== Homo sapiens UBE2E1 (Ubiquitin-conjugating enzyme E2 E1) ==

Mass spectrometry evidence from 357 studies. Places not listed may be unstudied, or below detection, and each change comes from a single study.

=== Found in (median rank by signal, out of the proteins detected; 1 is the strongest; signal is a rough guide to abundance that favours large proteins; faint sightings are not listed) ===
OPM-2 cells; rank 680 of 8100 (1 study)
HD-MB03 cells; rank 510 of 4300 (2 studies, 220 to 810)
HEK293 Flp-In cells; rank 930 of 8400 (1 study)
SEM cells; rank 980 of 8100 (1 study)
LP-1 cells; rank 1200 of 8100 (1 study)
MAST109 cells; rank 1300 of 8700 (1 study)
KCNR cells; rank 1300 of 8700 (1 study)
Mast97 cells; rank 1300 of 8700 (1 study)
MelJuSo cells; rank 1200 of 6700 (1 study)
endothelial colony forming cells; rank 1400 of 8300 (1 study)
LNCaP cells; rank 1400 of 7800 (2 studies, 1100 to 1700)
melanoma cells; rank 1400 of 7400 (1 study)
NCI-H292 cells; rank 1200 of 6000 (1 study)
A2780 cells; rank 1400 of 7600 (2 studies, 1400 to 1500)
iPSC-derived neurons; rank 1500 of 7500 (4 studies, 560 to 2600)
NT2-D1 cells; rank 1200 of 4800 (1 study)
neural stem cells; rank 1700 of 8400 (2 studies, 860 to 2400)
Flp-In 293 cells; rank 1600 of 7700 (1 study)
OMM2.5 cells; rank 1100 of 3400 (1 study)
SK-N-BE(2) cells; rank 1600 of 7600 (1 study)
Merkel cell carcinoma xenograft tumor (Homo sapiens with Mus musculus); rank 2000 of 11000 (1 study)
EA.hy926 cells; rank 1800 of 7900 (2 studies, 1700 to 1900)
induced pluripotent stem cells; rank 1800 of 7600 (8 studies, middle half 1300 to 2900)
Panc-1 cells; rank 2000 of 7500 (4 studies, 1600 to 5200)
HLE-B3 cells; rank 1600 of 4600 (1 study)
coronary artery endothelial cells; rank 1600 of 4800 (2 studies, 1300 to 1900)
skin organoid epidermis; rank 1900 of 7100 (1 study)
HEK293 cells; rank 1800 of 6000 (22 studies, middle half 1500 to 2700)
iPSC-derived endothelial cells; rank 2000 of 6700 (1 study)
jejunal enteroids; rank 2100 of 6700 (1 study)
MM.1S cells; rank 2100 of 6800 (3 studies, 1100 to 5400)
HUVEC; rank 2000 of 6500 (3 studies, 1200 to 3200)
MO3.13 cells; rank 1400 of 3100 (1 study)
MEL202 R625G-DEG cells; rank 2300 of 7900 (1 study)
K562 cells; rank 2100 of 6500 (12 studies, middle half 1800 to 2800)
MV4-11 cells; rank 2300 of 7400 (3 studies, 1800 to 4300)
dermal fibroblasts; rank 2100 of 6100 (2 studies, 1400 to 2800)
JeKo-1 cells; rank 2000 of 5500 (1 study)
SW620 cells; rank 2300 of 7200 (2 studies, 1000 to 3600)
THP-1 macrophages; rank 2100 of 5500 (3 studies, 2000 to 3200)
KM12 cells; rank 2400 of 6700 (1 study)
UM-UC-3 cells; rank 1600 of 3100 (1 study)
NCI-H660 cells; rank 2800 of 9500 (1 study)
induced neurons; rank 2000 of 4500 (2 studies, 1500 to 2500)
DLD-1 cells; rank 2400 of 6600 (5 studies, 980 to 5700)
BE(2)-C cells; rank 2600 of 7400 (1 study)
THP-1 cells; rank 2300 of 5900 (6 studies, 1200 to 3400)
intrahepatic cholangiocarcinoma cell lines; rank 1600 of 2700 (1 study)
JSQ-3 cells; rank 1800 of 3300 (1 study)
EGI-1 cells; rank 2400 of 5800 (1 study)
dermal lymphatic endothelial cells; rank 2100 of 4600 (1 study)
embryonic stem cells; rank 2600 of 7200 (3 studies, 1100 to 4400)
OE33 cells; rank 2300 of 5500 (1 study)
iPSC-derived cortical neurons; rank 2300 of 5500 (2 studies, 1400 to 3200)
PSN1 cells; rank 2900 of 8900 (1 study)
iPSC-derived macrophages; rank 2300 of 5300 (1 study)
Ishikawa cells; rank 2300 of 5400 (2 studies, 1400 to 3200)
HAP1 cells; rank 2600 of 7100 (9 studies, middle half 2300 to 3400)
A375 cells; rank 2800 of 8000 (5 studies, 1100 to 4700)
SW1463 cells; rank 3000 of 8600 (1 study)
glioblastoma cells; rank 3000 of 8700 (2 studies, 2000 to 4000)
iPSC-derived astrocytes (Homo sapiens with JC polyomavirus); rank 2800 of 7600 (1 study)
MCF-7 cells; rank 2700 of 6900 (11 studies, middle half 2000 to 4200)
mammary epithelial and breast cancer cell lines; rank 2100 of 4300 (1 study)
PC-3 cells; rank 2600 of 6500 (2 studies, 2500 to 2700)
SCC61 cells; rank 1900 of 3300 (1 study)
AML cells; rank 2400 of 5200 (2 studies, 2200 to 2600)
KG-1 cells; rank 2600 of 6000 (1 study)
U2OS cells; rank 2900 of 7500 (6 studies, 1500 to 4900)
aortic endothelial cells; rank 2100 of 3700 (1 study)
Jurkat cells; rank 3000 of 7500 (5 studies, 1500 to 5000)
EBC-1 cells; rank 2900 of 7100 (1 study)
T cells; rank 2300 of 4400 (1 study)
PLB-985 cells; rank 2700 of 5900 (1 study)
urinary bladder; rank 2400 of 4600 (1 study)
RKO cells; rank 2800 of 6100 (4 studies, 1900 to 4400)
umbilical vein endothelial cells; rank 2700 of 5900 (2 studies, 1700 to 3700)
HK-2 cells (Homo sapiens with Severe acute respiratory syndrome coronavirus 2); rank 2300 of 4300 (1 study)
GSC456 glioblastoma stem cells; rank 3000 of 7000 (1 study)
MDA-MB-231 cells; rank 2700 of 5500 (12 studies, middle half 1500 to 3800)
iPS cells; rank 3100 of 7100 (2 studies, 2200 to 4000)
KM12L4a cells; rank 2700 of 5600 (1 study)
medulloblastoma; rank 3100 of 7200 (1 study)
ovarian tumor; rank 3200 of 7300 (3 studies, 2100 to 3700)
mammary xenograft tumor (Homo sapiens with Mus musculus); rank 3300 of 8100 (1 study)
BeWo b30 cells; rank 2200 of 3400 (1 study)
A549-ACE2 cells (Homo sapiens with Severe acute respiratory syndrome coronavirus 2); rank 2700 of 5200 (1 study)
OVCAR-8 cells; rank 3000 of 6600 (1 study)
RPE1 cells; rank 2700 of 5100 (2 studies, 2600 to 2700)
SK-HEP-1 cells; rank 2300 of 3600 (1 study)
293T cells (Homo sapiens with Severe acute respiratory syndrome coronavirus 2); rank 3300 of 7600 (1 study)
HMC3 cells; rank 3400 of 8200 (1 study)
gastric cancer cell lines; rank 3200 of 7500 (1 study)
prostate cancer cells; rank 3700 of 9600 (1 study)
SUM159PT cells; rank 3000 of 6400 (2 studies, 1500 to 4500)
OCI-AML3 cells; rank 2700 of 5100 (2 studies, 1500 to 3900)
Ramos cells; rank 2600 of 4600 (2 studies, 1300 to 3900)
SQ20B cells; rank 2200 of 3200 (1 study)
endothelial cells; rank 2500 of 4300 (1 study)
IMR-90 cells; rank 3400 of 8100 (1 study)
Huh7 cells (Homo sapiens with SARS coronavirus); rank 3100 of 6500 (1 study)
HPAC cells; rank 3000 of 6100 (1 study)
ovarian clear cell carcinoma cells; rank 3000 of 6100 (1 study)
MIA PaCa-2 cells; rank 3300 of 7400 (2 studies, 2600 to 4000)
SW480 cells; rank 3500 of 7900 (3 studies, 3300 to 5000)
KG-1a cells; rank 3000 of 6000 (1 study)
MCF10A cells; rank 3400 of 7400 (3 studies, 2700 to 4300)
293T cells; rank 3400 of 7600 (1 study)
T2 cells; rank 2700 of 4700 (1 study)
microglia; rank 3300 of 7200 (1 study)
HFFF2 cells (Homo sapiens with Human betaherpesvirus 5); rank 3200 of 6800 (1 study)
retinal pigment epithelium; rank 3300 of 7100 (1 study)
neural progenitor cells; rank 3000 of 5700 (1 study)
A549 cells (Homo sapiens with Simian adenovirus Y25 with Severe acute respiratory syndrome coronavirus 2); rank 3200 of 6400 (1 study)
patient-derived glioblastoma cells; rank 2500 of 4100 (1 study)
NB4 cells; rank 3100 of 6000 (1 study)
SH-SY5Y cells; rank 3500 of 7500 (10 studies, middle half 1600 to 4200)
pancreatic tumor; rank 3500 of 7600 (1 study)
lymphoma cell lines; rank 3800 of 9100 (1 study)
CD8+ CAR-T cells; rank 3300 of 6400 (1 study)
Kasumi-1 cells; rank 2900 of 5000 (2 studies, 2100 to 3700)
BT-474 cells; rank 3700 of 8000 (2 studies, 2300 to 5000)
mesangial cells; rank 3400 of 6800 (1 study)
HCT116 cells; rank 3300 of 6300 (15 studies, middle half 2200 to 3800)
vertebra; rank 3100 of 5700 (1 study)
cardiac organoids; rank 2500 of 3700 (1 study)
C-28/I2 cells; rank 2600 of 3800 (1 study)
AsPC-1 cells; rank 3100 of 5300 (2 studies, 2400 to 3700)
Huh7 cells; rank 3700 of 7500 (6 studies, 2200 to 4500)
OCI-AML2 cells; rank 3300 of 6100 (1 study)
Huh7 cells (Homo sapiens with Severe acute respiratory syndrome coronavirus 2); rank 3700 of 7600 (1 study)
HEK293T cells; rank 3400 of 6300 (13 studies, middle half 1500 to 3800)
Mono-Mac-6 cells; rank 3300 of 6000 (1 study)
cardiac fibroblasts; rank 2700 of 3900 (1 study)
skull; rank 3100 of 5100 (1 study)
GP2d cells; rank 3400 of 6200 (1 study)
T-ALL cells; rank 3800 of 7500 (1 study)
tumor; rank 3500 of 6200 (1 study)
Ewing sarcoma xenograft tumors (Homo sapiens with Mus musculus); rank 3300 of 5600 (1 study)
A549 cells; rank 3700 of 7100 (14 studies, middle half 2500 to 4200)
U1 cells (Homo sapiens with Human immunodeficiency virus 1); rank 3500 of 6400 (1 study)
U-937 cells; rank 3500 of 6100 (4 studies, 1900 to 3700)
HL-60 cells; rank 3400 of 5800 (2 studies, 3200 to 3500)
A549-ACE2 cells; rank 3400 of 5700 (3 studies, 2500 to 4400)
Caco-2 cells (Homo sapiens with Severe acute respiratory syndrome coronavirus 2); rank 3500 of 6100 (2 studies, 3000 to 4000)
RPMI-8226 cells; rank 3000 of 4500 (2 studies, 1100 to 5000)
HT-1080 cells; rank 4100 of 8500 (2 studies)
NCI-H1568 cells; rank 3800 of 7200 (1 study)
NCI-H2030 cells; rank 3200 of 5000 (1 study)
BJ-5ta cells; rank 3600 of 6400 (1 study)
cultured breast cell line; rank 3800 of 6900 (1 study)
gingival fibroblasts (Homo sapiens with Human alphaherpesvirus 1); rank 3300 of 5200 (1 study)
primary hepatocytes; rank 3300 of 5400 (2 studies, 3200 to 3500)
1BR3-hTERT cells; rank 3900 of 7400 (1 study)
placenta barrier model; rank 3900 of 7200 (1 study)
Caco-2 cells; rank 3900 of 7400 (1 study)
MDA-MB-468 cells; rank 3700 of 6700 (1 study)
peripheral blood leukemia cells; rank 3500 of 5800 (1 study)
pericytes (Homo sapiens with Human immunodeficiency virus 1 with Severe acute respiratory syndrome coronavirus 2); rank 3800 of 6500 (1 study)
lung; rank 4500 of 8800 (1 study)
jejunal mucosa; rank 3800 of 6400 (1 study)
HepG2 cells; rank 4300 of 8200 (9 studies, middle half 3000 to 5400)
LM2 cells; rank 4100 of 7400 (1 study)
Huh7 cells (Homo sapiens with MERS coronavirus); rank 4000 of 6900 (1 study)
monocyte-derived macrophages; rank 3600 of 5800 (1 study)
pericytes; rank 3900 of 6500 (1 study)
A549-ACE2 cells (Homo sapiens with Severe acute respiratory syndrome-related coronavirus); rank 3300 of 4800 (1 study)
SIG-M5 cells; rank 3700 of 5800 (1 study)
TIG-3 cells; rank 3900 of 6700 (1 study)
esophagus; rank 3800 of 6000 (1 study)
midbrain organoids; rank 3800 of 6300 (1 study)
ME-1 cells; rank 3700 of 5800 (1 study)
luminal progenitor cells; rank 3800 of 5800 (1 study)
naive T cells; rank 3600 of 5400 (1 study)
MM6 cells; rank 3900 of 5900 (1 study)
OV81.2 cells; rank 4300 of 7200 (1 study)
pericytes (Homo sapiens with Severe acute respiratory syndrome coronavirus 2); rank 4100 of 6500 (1 study)
intestinal organoid monolayers; rank 4000 of 6300 (1 study)
SKM-1 cells; rank 3900 of 6000 (1 study)
A549 cells (Homo sapiens with Human adenovirus C serotype 5); rank 3800 of 5600 (1 study)
Ewing sarcoma cells; rank 4400 of 7300 (1 study)
iPSC-derived retinal pigment epithelium; rank 4500 of 7600 (1 study)
ML-2 cells; rank 3900 of 5800 (1 study)
dermal microvascular endothelial cells; rank 4300 of 6700 (2 studies, 3700 to 4800)
A549 cells (Homo sapiens with Influenza A virus); rank 4900 of 8800 (2 studies, 4400 to 5400)
HCCLM3 cells; rank 4000 of 5800 (1 study)
VCaP cells; rank 4400 of 7100 (1 study)
OCI-Ly1 cells; rank 4700 of 7900 (1 study)
SNU-C5 cells (Homo sapiens with Escherichia coli); rank 5100 of 9100 (1 study)
embryoid bodies; rank 5200 of 9500 (1 study)
SNU-C5 cells; rank 4800 of 8000 (1 study)
Hep3B2.1-7 cells; rank 4400 of 6600 (1 study)
SNU-423 cells; rank 4400 of 6600 (1 study)
hTERT RPE-1 cells; rank 4800 of 7800 (2 studies, 4600 to 5000)
Calu-3 cells (Homo sapiens with Severe acute respiratory syndrome coronavirus 2); rank 4700 of 7400 (2 studies, 4300 to 5100)
K029A cells; rank 4300 of 6300 (1 study)
intestinal organoid monolayers (Homo sapiens with microbial community); rank 4400 of 6300 (1 study)
kidney tubular epithelial cells; rank 5300 of 9200 (1 study)
iPSC-derived neuronal cells; rank 4800 of 7600 (1 study)
HaCaT cells; rank 5000 of 8100 (2 studies, 4200 to 5800)
HFFF2 cells; rank 4600 of 6700 (1 study)
JJN-3 cells; rank 5200 of 8400 (1 study)
WM239A cells; rank 4900 of 7200 (1 study)
HFFF-TERT fibroblasts (Homo sapiens with Human betaherpesvirus 5); rank 5200 of 7800 (1 study)
MCF7 and T47D cells; rank 5100 of 7400 (1 study)
KBM-7 cells; rank 5200 of 7500 (1 study)

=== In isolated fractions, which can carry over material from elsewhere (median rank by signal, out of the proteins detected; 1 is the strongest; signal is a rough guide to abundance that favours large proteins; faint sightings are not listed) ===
T128 cells, cell surface; rank 570 of 2800 (1 study)

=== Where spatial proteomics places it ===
cytosol (UniProt gives nucleus); HEK293 cells

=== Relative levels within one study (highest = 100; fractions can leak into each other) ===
haematopoietic and lymphoid cancer cell lines 100, pleura cancer cell lines 94, prostate cancer cell lines 72, large intestine cancer cell lines 66, down to biliary tract cancer cell lines 31
HCC1187 cells 100, BT-549 cells 90, HCC1954 cells 69, HCC70 cells 68, down to HCC1569 cells 53
CAL-51 cells 100, HCC38 cells 83, HCC1143 cells 81, MDA-MB-157 cells 68, down to HCC1419 cells 36
HCC1599 cells 100, BT-549 cells 87, HCC1937 cells 72, MDA-MB-468 cells 70, down to HCC2157 cells 55
KG-1 cells 100, THP-1 cells 98, PLB-985 cells 90, KG-1a cells 74, down to MV4-11 cells 25
HEK293T cells 100, CAL-33 cells 59, SK-N-AS cells 38, Jurkat cells 28
HLE cells 100, PLC/PRF/5 cells 86, Hep3B cells 73, HLF cells 66, down to SNU-387 cells 10
HPAC cells 100, AsPC-1 cells 65, MIA PaCa-2 cells 43, Panc 10.05 cells 43, down to SW1990 cells 7
HLE cells 100, PLC/PRF/5 cells 86, Hep3B cells 73, HLF cells 65, down to SNU-387 cells 10

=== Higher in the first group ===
nsp15 H235A EndoU mutant vs wild-type SARS-CoV-2 (72 h) [human stem cell-derived lung alveolar type II epithelial cells]: 2.9x (n=3)
nsp15 K290A EndoU mutant vs wild-type SARS-CoV-2 (72 h) [human stem cell-derived lung alveolar type II epithelial cells]: 2.6x (n=3)
MG132 vs DMSO in cysteine-free medium [human HEK293T cells]: 1.5x (n=4)
pitavastatin plus GGPP vs pitavastatin alone, in BRAF-inhibitor resistant cells [human K029A melanoma cells]: 1.4x (n=3)
EZH2 inhibitor vs DMSO [human OCI-Ly18 diffuse large B cell lymphoma cells]: 1.7x (n=4)
5 uM brequinar (7 days) vs DMSO [human PaTu-8902 pancreatic cancer cells]: 1.8x (n=3)
12 h after enzymatic dissociation vs undissociated monolayer [human induced pluripotent stem cell-derived retinal pigment epithelium monolayers]: 1.3x (n=3)
48 h after enzymatic dissociation vs undissociated monolayer [human induced pluripotent stem cell-derived retinal pigment epithelium monolayers]: 1.5x (n=3)

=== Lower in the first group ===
vemurafenib (24 h) vs untreated [human A375 melanoma cells]: 1.6x (n=3)
DZNep vs vehicle, mock-infected [human A549-ACE2 cells]: 1.6x (n=4)
SARS-CoV-2 infection (24 h) vs uninfected [human A549-ACE2 cells]: 1.5x (n=2)
doxycycline-induced EWSR1-FLI1 knockdown vs untreated [human A673 Ewing sarcoma cells with doxycycline-inducible EWSR1-FLI1 shRNA]: 1.5x (n=3)
Torin plus ATR inhibitor vs Torin alone [cultured human cells (FamC set)]: 1.4x (n=4)
late basophilic stage vs proerythroblast/early basophilic stage [FACS-sorted erythroid cells from in vitro differentiation of human CD34+ hematopoietic stem and progenitor cells]: 1.6x (n=4)
doxycycline-induced EWSR1-FLI1 knockdown vs untreated [human EW-22 Ewing sarcoma cells with doxycycline-inducible EWSR1-FLI1 shRNA]: 1.5x (n=3)
YRDC knockdown vs control knockdown, both in high threonine medium [human GSC456 glioblastoma stem cells]: 1.3x (n=4)
gefitinib-resistant HCC827/GR vs parental HCC827 [human HCC827 lung adenocarcinoma cells]: 1.7x (n=3)
MRPS27 knockout vs wild type [human HEK293 cells]: 2.2x (n=4)
MRPS31 knockout vs wild type [human HEK293 cells]: 1.9x (n=4)
BI03058451 (1 µM, 24 h) vs DMSO [human HEK293 cells]: 1.4x (n=3)
cycloheximide (100 µg/ml, 24 h) vs DMSO [human HEK293 cells]: 1.5x (n=3)
CC-885 (1 µM, 24 h) vs DMSO [human HEK293 cells]: 1.5x (n=3)
50 µM mitragynine (24 h) vs DMSO vehicle [human HT-29 colorectal adenocarcinoma cells]: 2.2x (n=5)
MERS-CoV infection (24 h) vs mock [human Huh7 hepatoma cells]: 1.4x (n=3)
Ngn2-induced neurons (18 days) vs hiPSCs [human hiPSC-derived Ngn2-induced neurons vs human hiPSCs]: 5.8x (n=2)
ATG12 knockout vs wild type [day-12 induced neurons derived from human H9 embryonic stem cells]: 1.4x (n=3)
day 60 vs day 5 of maturation, cTnC D65A mutant [human iPSC-derived cardiomyocytes]: quantified only in D65A day 5 (n=3)
HTT antisense oligonucleotide vs non-targeting control antisense oligonucleotide [human iPSC-derived cortical neurons]: 5.9x (n=5)
day 17 of differentiation vs day 0 [human induced pluripotent stem cells differentiated into keratinocytes in culture]: 1.8x (n=5)
day 3 of neuronal differentiation vs undifferentiated iPSCs [human KOLF2.1J iPSCs differentiated into neurons in culture]: 1.7x (n=5)
day 7 of neuronal differentiation vs undifferentiated iPSCs [human KOLF2.1J iPSCs differentiated into neurons in culture]: 3.1x (n=5)
day 10 of neuronal differentiation vs undifferentiated iPSCs [human KOLF2.1J iPSCs differentiated into neurons in culture]: 3.1x (n=5)
day 14 of neuronal differentiation vs undifferentiated iPSCs [human KOLF2.1J iPSCs differentiated into neurons in culture]: 3.5x (n=5); this study has 2 more such comparisons
day 4 of differentiation vs day 0 iPSCs [human Ff-I01 iPSCs differentiated into hepatocyte-like cells in 2D culture]: 2.3x (n=2)
day 7 of differentiation vs day 0 iPSCs [human Ff-I01 iPSCs differentiated into hepatocyte-like cells in 2D culture]: 3.7x (n=3)
day 9 of differentiation vs day 0 iPSCs [human Ff-I01 iPSCs differentiated into hepatocyte-like cells in 2D culture]: 5.1x (n=3)
day 11 of differentiation vs day 0 iPSCs [human Ff-I01 iPSCs differentiated into hepatocyte-like cells in 2D culture]: 5.6x (n=3); this study has 3 more such comparisons
apical-out suspension culture vs Matrigel culture, both in differentiation medium for 6 days [human jejunal enteroids derived from adult stem cells]: 2.8x (n=4)
pitavastatin (24 h) vs DMSO, in BRAF-inhibitor resistant cells [human K029A melanoma cells]: 1.4x (n=3)
heat shock (0 h recovery) vs mock shock [NP-40-soluble proteins of human K562 cells]: 1.4x (n=3)
100 nM CG-428 (2 h) vs DMSO [human KM-12 colorectal cancer cells]: 11x (n=3)
compound T (48 h) vs DMSO [human LNCaP cells]: 1.6x (n=3)
TGF-β1 (10 days) vs untreated [human MCF10A cells]: 2.1x (n=2)
palbociclib (7 days) vs DMSO, in serum-containing medium [human MDA-MB-231 breast cancer cells]: 1.6x (n=2)
palbociclib (7 days) vs DMSO, serum-free medium for the last 24 h [human MDA-MB-231 breast cancer cells]: 1.6x (n=3)
palbociclib (7 days) vs DMSO [serum-free culture medium of human MDA-MB-231 breast cancer cells]: 1.4x (n=3)
crenolanib plus HPI-1 combination vs DMSO control [human MOLM-14 acute myeloid leukemia cells]: 1.3x (n=3)
day 59 duct-like organoids vs day 13 pancreatic progenitors [pancreatic cells differentiated in vitro from human embryonic stem cell line HUES8]: 1.5x (n=3)
compound T (48 h) vs DMSO [human PC3 cells]: 1.6x (n=3)
doxycycline-induced EWSR1-FLI1 knockdown vs untreated [human POE Ewing sarcoma cells with doxycycline-inducible EWSR1-FLI1 shRNA]: 1.5x (n=3)
day 3 vs day 0 of neuronal induction, 2D culture [human ReNcell neural stem cells differentiated into neurons]: 1.8x (n=2)
day 8 vs day 0 of neuronal induction, 2D culture [human ReNcell neural stem cells differentiated into neurons]: 2.2x (n=2)
day 18 vs day 0 of neuronal induction, 2D culture [human ReNcell neural stem cells differentiated into neurons]: 2.6x (n=2)
day 3 vs day 0 of neuronal induction, 3D culture [human ReNcell neural stem cells differentiated into neurons]: 2.3x (n=2); this study has 2 more such comparisons
palbociclib 6 days vs 2 days [human RPE1 cells arrested in G1 with palbociclib]: 1.3x (n=3)
retinoic acid in 10% FBS for 6 days vs undifferentiated [human SH-SY5Y neuroblastoma cells]: 2.5x (n=3)
retinoic acid then retinoic acid plus TPA in 10% FBS for 6 days vs undifferentiated [human SH-SY5Y neuroblastoma cells]: 2.5x (n=3)
retinoic acid in 3% FBS for 6 days vs undifferentiated [human SH-SY5Y neuroblastoma cells]: 1.9x (n=3)
retinoic acid then retinoic acid plus TPA in 3% FBS for 6 days vs undifferentiated [human SH-SY5Y neuroblastoma cells]: 1.6x (n=3)
PMA-differentiated M0 macrophages vs undifferentiated THP-1 monocytes [PMA-differentiated human THP-1 macrophages vs human THP-1 cells]: 2.2x (n=3)
etoposide-resistant WERI-ETOR vs parental WERI-RB1 [human WERI-RB1 retinoblastoma cells]: 2.1x (n=5)

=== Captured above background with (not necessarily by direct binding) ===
ubiquitin bait vs empty beads [affinity enrichments from human HEK293 cell extracts]: quantified only in Ub (n=3)
pS65-ubiquitin bait vs empty beads [affinity enrichments from human HEK293 cell extracts]: quantified only in pUb (n=3)
non-hydrolyzable pS65-ubiquitin bait vs empty beads [affinity enrichments from human HEK293 cell extracts]: quantified only in nh-pUb (n=3)
TTC33-EGFP pull-down vs non-tagged control [anti-GFP pull-downs from human HEK293-derived cells]: 2x (n=3)
ubiquitin pull-down vs empty beads [Strep-Tactin pull-downs from human HEK293T cell lysate]: quantified only in ubiquitin (n=3)
Strep-tagged ubiquitin pull-down vs empty beads [Strep-Tactin pull-downs from human HEK293T whole cell extract]: 14x (n=3)
GFP-TRIB2 pull-down vs GFP alone [anti-GFP pull-downs from human HEK293T cells transiently expressing GFP-fusion proteins]: 11x (n=3)
VPS72 antibody IP vs GFP antibody IP [native mononucleosome chromatin immunoprecipitates from human HEK293T cells]: quantified only in VPS72 IP (n=2)
Ac4GalNAz-labelled pull-down vs vehicle (DMSO) pull-down [streptavidin pull-downs of newly synthesized extracellular matrix proteins from human NCI-H358 lung carcinoma cell tumoroids]: quantified only in tumoroid Ac4GalNAz (n=4)
ubiquitin bait vs empty beads [affinity enrichments from human SH-SY5Y cell extracts]: quantified only in Ub (n=3)
pS65-ubiquitin bait vs empty beads [affinity enrichments from human SH-SY5Y cell extracts]: quantified only in pUb (n=3)
non-hydrolyzable pS65-ubiquitin bait vs empty beads [affinity enrichments from human SH-SY5Y cell extracts]: quantified only in nh-pUb (n=3)

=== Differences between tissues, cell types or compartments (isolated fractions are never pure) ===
nucleus vs cytosol, resting cells [Homo sapiens CD4+ T cells]: 3x lower (n=3)
membrane/organelle fraction vs cytosol, resting cells [Homo sapiens CD4+ T cells]: 2.7x lower (n=3)
HLE cells vs PH5CH hepatocytes [Homo sapiens]: 3.5x higher (n=3)

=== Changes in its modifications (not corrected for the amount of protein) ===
K43 acetylation (P51965): MS-275 (3 µM, 24 h) vs untreated [human HAP1 cells]: 1.5x higher (n=3)
S2 phosphorylation (P51965): CT45 siRNA vs control siRNA, untreated [human 59M ovarian cancer cells]: 2.1x higher (n=4)
S2 phosphorylation (P51965): vvDD-IL2 vaccinia virus infection vs mock [human PANC-1 pancreatic carcinoma cells]: 1.4x lower (n=4)
T28 phosphorylation (P51965): DYRK1A(WT)-SFB overexpression vs parental [human RPE-1 retinal pigment epithelial cells]: 1.9x lower (n=4)
T28 phosphorylation (P51965): kinase-dead DYRK1A(K188R)-SFB vs wild-type DYRK1A-SFB overexpression [human RPE-1 retinal pigment epithelial cells]: 2x higher (n=4)